**Whole-cell proteome of untreated Escherichia coli M6 (rows 1–232 of 1863)**

This is the full proteome of the E. coli strain M6, a strain examined in work on resistance to cystobactamids, antibacterial compounds that target DNA gyrase. The cells were left untreated and served as the reference for a ciprofloxacin treatment.

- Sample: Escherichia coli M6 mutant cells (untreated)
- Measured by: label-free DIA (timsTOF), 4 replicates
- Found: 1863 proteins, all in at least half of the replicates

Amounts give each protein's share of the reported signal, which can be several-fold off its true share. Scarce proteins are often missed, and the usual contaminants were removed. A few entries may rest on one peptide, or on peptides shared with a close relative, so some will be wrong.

1. Tryptophanase (tnaA)  23000 ppm
2. Elongation factor Tu 1 (tufA/tufB)  18000 ppm
3. Autonomous glycyl radical cofactor (grcA)  14000 ppm
4. Outer membrane protein A (ompA)  14000 ppm
5. D-tagatose-1,6-bisphosphate aldolase subunit GatZ (gatZ)  13000 ppm
6. Protein YgiW (ygiW)  12000 ppm
7. Small ribosomal subunit protein uS8 (rpsH)  10000 ppm
8. Small ribosomal subunit protein uS3 (rpsC)  9100 ppm
9. Small ribosomal subunit protein uS12 (rpsL)  9100 ppm
10. 3-oxoacyl-[acyl-carrier-protein] synthase 1 (fabB)  8700 ppm
11. Large ribosomal subunit protein uL30 (rpmD)  8600 ppm
12. DNA-binding protein HU-alpha (hupA)  8500 ppm
13. Small ribosomal subunit protein uS15 (rpsO)  8500 ppm
14. tRNA modification GTPase MnmE (mnmE)  8300 ppm
15. Small ribosomal subunit protein uS17 (rpsQ)  8100 ppm
16. Large ribosomal subunit protein uL5 (rplE)  8100 ppm
17. Acyl carrier protein (acpP)  8100 ppm
18. DNA-binding protein H-NS (hns)  8000 ppm
19. Small ribosomal subunit protein uS5 (rpsE)  7700 ppm
20. Large ribosomal subunit protein uL22 (rplV)  7700 ppm
21. Large ribosomal subunit protein bL17 (rplQ)  7600 ppm
22. ATP synthase subunit alpha (atpA)  7400 ppm
23. Large ribosomal subunit protein uL6 (rplF)  7400 ppm
24. Large ribosomal subunit protein uL2 (rplB)  7400 ppm
25. Elongation factor G (fusA)  7300 ppm
26. Large ribosomal subunit protein uL15 (rplO)  7300 ppm
27. Small ribosomal subunit protein uS9 (rpsI)  7100 ppm
28. Small ribosomal subunit protein uS2 (rpsB)  7000 ppm
29. Large ribosomal subunit protein uL11 (rplK)  6400 ppm
30. Large ribosomal subunit protein bL34 (rpmH)  6200 ppm
31. Small ribosomal subunit protein uS11 (rpsK)  5800 ppm
32. Pyruvate dehydrogenase E1 component (aceE)  5500 ppm
33. Large ribosomal subunit protein uL1 (rplA)  5400 ppm
34. Small ribosomal subunit protein uS7 (rpsG)  5100 ppm
35. Formate acetyltransferase 1 (pflB)  5100 ppm
36. Pyruvate kinase I (pykF)  4900 ppm
37. Elongation factor Ts (tsf)  4900 ppm
38. Small ribosomal subunit protein uS4 (rpsD)  4900 ppm
39. Bifunctional aldehyde-alcohol dehydrogenase AdhE (adhE)  4900 ppm
40. Large ribosomal subunit protein uL18 (rplR)  4800 ppm
41. Chaperone protein DnaK (dnaK)  4700 ppm
42. Large ribosomal subunit protein bL33 (rpmG)  4700 ppm
43. Small ribosomal subunit protein uS13 (rpsM)  4500 ppm
44. Outer membrane protein X (ompX)  4500 ppm
45. Glyceraldehyde-3-phosphate dehydrogenase A (gapA)  4200 ppm
46. 3-oxoacyl-[acyl-carrier-protein] reductase FabG (fabG)  4200 ppm
47. Chaperonin GroEL (groEL)  4200 ppm
48. Dihydrolipoyllysine-residue acetyltransferase component of pyruvate dehydrogenase complex (aceF)  4100 ppm
49. Large ribosomal subunit protein bL9 (rplI)  4100 ppm
50. Ribosome-associated inhibitor A (raiA)  4100 ppm
51. Enolase (eno)  4000 ppm
52. Lysine--tRNA ligase, heat inducible (lysU)  3900 ppm
53. DNA-directed RNA polymerase subunit alpha (rpoA)  3700 ppm
54. Small ribosomal subunit protein bS21 (rpsU)  3700 ppm
55. 6,7-dimethyl-8-ribityllumazine synthase (ribE)  3700 ppm
56. Large ribosomal subunit protein uL3 (rplC)  3600 ppm
57. Large ribosomal subunit protein bL20 (rplT)  3600 ppm
58. Large ribosomal subunit protein bL12 (rplL)  3500 ppm
59. Transaldolase B (talB)  3500 ppm
60. Large ribosomal subunit protein uL13 (rplM)  3400 ppm
61. Cell division topological specificity factor (minE)  3400 ppm
62. Alkyl hydroperoxide reductase C (ahpC)  3400 ppm
63. Toxin-antitoxin biofilm protein TabA (tabA)  3400 ppm
64. Trigger factor (tig)  3300 ppm
65. Enoyl-[acyl-carrier-protein] reductase [NADH] FabI (fabI)  3300 ppm
66. Thiol peroxidase (tpx)  3300 ppm
67. Small ribosomal subunit protein uS10 (rpsJ)  3300 ppm
68. DNA-directed RNA polymerase subunit beta (rpoB)  3200 ppm
69. D-tagatose-1,6-bisphosphate aldolase subunit GatY (gatY)  3200 ppm
70. Phosphoenolpyruvate carboxykinase (ATP) (pckA)  3100 ppm
71. Small ribosomal subunit protein bS18 (rpsR)  3100 ppm
72. PTS system glucose-specific EIIA component (crr)  3100 ppm
73. Succinate dehydrogenase flavoprotein subunit (sdhA)  3100 ppm
74. Succinate--CoA ligase [ADP-forming] subunit beta (sucC)  3000 ppm
75. Universal stress protein UP12 (uspG)  3000 ppm
76. Chaperone protein HtpG (htpG)  3000 ppm
77. Periplasmic oligopeptide-binding protein OppA (oppA)  2900 ppm
78. Phosphoenolpyruvate-protein phosphotransferase (ptsI)  2900 ppm
79. Large ribosomal subunit protein uL10 (rplJ)  2900 ppm
80. Small ribosomal subunit protein bS1 (rpsA)  2900 ppm
81. Threonine--tRNA ligase (thrS)  2800 ppm
82. Large ribosomal subunit protein uL4 (rplD)  2800 ppm
83. Major outer membrane lipoprotein Lpp (lpp)  2600 ppm
84. Aspartate--tRNA ligase (aspS)  2600 ppm
85. Purine nucleoside phosphorylase DeoD-type (deoD)  2500 ppm
86. Isocitrate dehydrogenase [NADP] (icd)  2500 ppm
87. Cytochrome bd-I ubiquinol oxidase subunit 2 (cydB)  2500 ppm
88. NADP-dependent malic enzyme (maeB)  2500 ppm
89. Glycerol kinase (glpK)  2400 ppm
90. Ribose-phosphate pyrophosphokinase (prs)  2400 ppm
91. Large ribosomal subunit protein bL19 (rplS)  2400 ppm
92. NAD(P)H dehydrogenase (quinone) (wrbA)  2400 ppm
93. 6-phosphogluconate dehydrogenase, decarboxylating (gnd)  2300 ppm
94. Isocitrate lyase (aceA)  2300 ppm
95. Aconitate hydratase B (acnB)  2300 ppm
96. Chaperone protein ClpB (clpB)  2300 ppm
97. Phosphoethanolamine transferase EptC (eptC)  2200 ppm
98. Phosphate acetyltransferase (pta)  2200 ppm
99. Succinate--CoA ligase [ADP-forming] subunit alpha (sucD)  2200 ppm
100. DNA-directed RNA polymerase subunit beta' (rpoC)  2200 ppm
101. Large ribosomal subunit protein uL29 (rpmC)  2200 ppm
102. Asparagine--tRNA ligase (asnS)  2200 ppm
103. ATP-dependent 6-phosphofructokinase isozyme 1 (pfkA)  2100 ppm
104. Large ribosomal subunit protein bL25 (rplY)  2100 ppm
105. Putative protein JayE (jayE)  2100 ppm
106. Large ribosomal subunit protein bL21 (rplU)  2100 ppm
107. Large ribosomal subunit protein uL24 (rplX)  2100 ppm
108. Galactitol 1-phosphate 5-dehydrogenase (gatD)  2100 ppm
109. Aspartate aminotransferase (aspC)  2100 ppm
110. Phenylalanine--tRNA ligase alpha subunit (pheS)  2100 ppm
111. Malate dehydrogenase (mdh)  2000 ppm
112. Regulator of ribonuclease activity A (rraA)  2000 ppm
113. D-galactose/methyl-galactoside binding periplasmic protein MglB (mglB)  1900 ppm
114. Phosphocarrier protein HPr (ptsH)  1900 ppm
115. Pole-localizer protein TmaR (tmaR)  1900 ppm
116. Uracil phosphoribosyltransferase (upp)  1900 ppm
117. Glutamate--tRNA ligase (gltX)  1900 ppm
118. Co-chaperonin GroES (groES)  1900 ppm
119. Serine hydroxymethyltransferase (glyA)  1900 ppm
120. Transketolase 1 (tktA)  1900 ppm
121. PFL-like enzyme TdcE (tdcE)  1900 ppm
122. Phage shock protein A (pspA)  1900 ppm
123. Transcription termination factor Rho (rho)  1800 ppm
124. DNA protection during starvation protein (dps)  1800 ppm
125. ATP synthase subunit beta (atpD)  1800 ppm
126. Fumarate reductase flavoprotein subunit (frdA)  1800 ppm
127. Transaldolase A (talA)  1800 ppm
128. Polyribonucleotide nucleotidyltransferase (pnp)  1800 ppm
129. Small ribosomal subunit protein bS6 (rpsF)  1700 ppm
130. Aminopeptidase N (pepN)  1700 ppm
131. Small ribosomal subunit protein uS14 (rpsN)  1700 ppm
132. Isoaspartyl dipeptidase (iadA)  1700 ppm
133. Fructose-bisphosphate aldolase class 1 (fbaB)  1700 ppm
134. Probable transcriptional regulatory protein YebC (yebC)  1700 ppm
135. Aerobic respiration control protein ArcA (arcA)  1700 ppm
136. Glutamine--fructose-6-phosphate aminotransferase [isomerizing] (glmS)  1700 ppm
137. Integration host factor subunit alpha (ihfA)  1600 ppm
138. Large ribosomal subunit protein uL14 (rplN)  1600 ppm
139. Maltose/maltodextrin-binding periplasmic protein (malE)  1600 ppm
140. Outer membrane porin C (ompC/nmpC)  1600 ppm
141. Probable outer membrane usher protein EcpC (ecpC)  1600 ppm
142. Catalase-peroxidase (katG)  1600 ppm
143. 2,3-bisphosphoglycerate-dependent phosphoglycerate mutase (gpmA)  1600 ppm
144. Bacterial non-heme ferritin (ftnA)  1500 ppm
145. Small ribosomal subunit protein bS20 (rpsT)  1500 ppm
146. 2,3,4,5-tetrahydropyridine-2,6-dicarboxylate N-succinyltransferase (dapD)  1500 ppm
147. Universal stress protein F (uspF)  1500 ppm
148. Glutamine synthetase (glnA)  1500 ppm
149. DNA-binding transcriptional dual regulator CRP (crp)  1400 ppm
150. Methylglyoxal synthase (mgsA)  1400 ppm
151. 2-iminobutanoate/2-iminopropanoate deaminase (ridA)  1400 ppm
152. Acyl-[acyl-carrier-protein]--UDP-N-acetylglucosamine O-acyltransferase (lpxA)  1400 ppm
153. Acetyl-coenzyme A carboxylase carboxyl transferase subunit beta (accD)  1400 ppm
154. Phenylalanine--tRNA ligase beta subunit (pheT)  1400 ppm
155. Dihydrolipoyllysine-residue succinyltransferase component of 2-oxoglutarate dehydrogenase complex (sucB)  1400 ppm
156. Outer membrane protein assembly factor BamA (bamA)  1400 ppm
157. Protein GrpE (grpE)  1400 ppm
158. Threonine synthase (thrC)  1300 ppm
159. 2-dehydro-3-deoxyphosphooctonate aldolase (kdsA)  1300 ppm
160. Uncharacterized protein YjiK (yjiK)  1300 ppm
161. DNA-binding dual transcriptional regulator OmpR (ompR)  1300 ppm
162. Glutamate decarboxylase alpha (gadA/gadB)  1300 ppm
163. Aspartate ammonia-lyase (aspA)  1300 ppm
164. Uridine phosphorylase (udp)  1300 ppm
165. Large ribosomal subunit protein bL27 (rpmA)  1300 ppm
166. Glucans biosynthesis protein G (mdoG)  1200 ppm
167. UTP--glucose-1-phosphate uridylyltransferase (galU)  1200 ppm
168. Ribose import binding protein RbsB (rbsB)  1200 ppm
169. 2-oxoglutarate dehydrogenase E1 component (sucA)  1200 ppm
170. L-asparaginase 2 (ansB)  1200 ppm
171. Thioredoxin 1 (trxA)  1200 ppm
172. PTS system galactitol-specific EIIC component (gatC)  1200 ppm
173. Pyruvate kinase II (pykA)  1200 ppm
174. Probable transporter YedE (yedE)  1200 ppm
175. Nucleoid-associated protein YbaB (ybaB)  1200 ppm
176. Phosphoenolpyruvate synthase (ppsA)  1200 ppm
177. GMP synthase [glutamine-hydrolyzing] (guaA)  1200 ppm
178. Peroxiredoxin OsmC (osmC)  1200 ppm
179. Nucleoside-specific channel-forming protein Tsx (tsx)  1100 ppm
180. Integration host factor subunit beta (ihfB)  1100 ppm
181. NADH-quinone oxidoreductase subunit B (nuoB)  1100 ppm
182. Type I restriction enzyme EcoKI specificity subunit (hsdS)  1100 ppm
183. Alanine--tRNA ligase (alaS)  1100 ppm
184. Bifunctional aspartokinase/homoserine dehydrogenase 1 (thrA)  1100 ppm
185. Maltoporin (lamB)  1100 ppm
186. Outer membrane protein W (ompW)  1100 ppm
187. Phosphoglucomutase (pgm)  1100 ppm
188. Transcription termination/antitermination protein NusA (nusA)  1100 ppm
189. KHG/KDPG aldolase (eda)  1100 ppm
190. Leucine--tRNA ligase (leuS)  1100 ppm
191. PTS system mannose-specific EIIAB component (manX)  1100 ppm
192. Elongation factor P (efp)  1100 ppm
193. Fructose-bisphosphate aldolase class 2 (fbaA)  1100 ppm
194. Phosphopentomutase (deoB)  1000 ppm
195. Molybdenum cofactor biosynthesis protein B (moaB)  1000 ppm
196. Agmatinase (speB)  1000 ppm
197. Large ribosomal subunit protein bL31 (rpmE)  1000 ppm
198. UPF0304 protein YfbU (yfbU)  1000 ppm
199. Osmotically-inducible putative lipoprotein OsmE (osmE)  1000 ppm
200. Cell shape-determining protein MreB (mreB)  1000 ppm
201. Macrodomain Ori protein (maoP)  1000 ppm
202. Ribosome-recycling factor (frr)  1000 ppm
203. NADH-quinone oxidoreductase subunit G (nuoG)  990 ppm
204. Aminomethyltransferase (gcvT)  990 ppm
205. Lactaldehyde dehydrogenase (aldA)  990 ppm
206. Uncharacterized protein YdcH (ydcH)  980 ppm
207. Deoxyribose-phosphate aldolase (deoC)  970 ppm
208. ATP-dependent zinc metalloprotease FtsH (ftsH)  970 ppm
209. Tyrosine--tRNA ligase (tyrS)  960 ppm
210. Bifunctional protein PutA (putA)  960 ppm
211. Outer membrane protein TolC (tolC)  950 ppm
212. Shikimate kinase 1 (aroK)  950 ppm
213. Small ribosomal subunit protein uS19 (rpsS)  950 ppm
214. PTS system galactitol-specific EIIB component (gatB)  950 ppm
215. Large ribosomal subunit protein bL28 (rpmB)  940 ppm
216. Glycine--tRNA ligase beta subunit (glyS)  930 ppm
217. Cysteine synthase A (cysK)  920 ppm
218. Phosphoglycerate kinase (pgk)  910 ppm
219. Lon protease (lon)  910 ppm
220. Serine--tRNA ligase (serS)  910 ppm
221. Glutamate-1-semialdehyde 2,1-aminomutase (hemL)  900 ppm
222. Acetyl-coenzyme A carboxylase carboxyl transferase subunit alpha (accA)  900 ppm
223. Glutamine--tRNA ligase (glnS)  890 ppm
224. Putative reactive intermediate deaminase TdcF (tdcF)  890 ppm
225. Ribosome modulation factor (rmf)  890 ppm
226. Oxidoreductase UcpA (ucpA)  890 ppm
227. Aspartate-semialdehyde dehydrogenase (asd)  880 ppm
228. Fumarate hydratase class I, aerobic (fumA/fumB)  880 ppm
229. Peptidase T (pepT)  880 ppm
230. 1-deoxy-D-xylulose-5-phosphate synthase (dxs)  880 ppm
231. Septum site-determining protein MinD (minD)  880 ppm
232. Octaprenyl diphosphate synthase (ispB)  880 ppm

Translation machinery dominates the top of the list, with elongation factor Tu and many ribosomal proteins, together with tryptophanase, the outer membrane protein OmpA and nucleoid proteins HU and H-NS. Fermentation-associated enzymes such as pyruvate formate-lyase, the glycyl radical cofactor GrcA and AdhE are also among the more abundant proteins.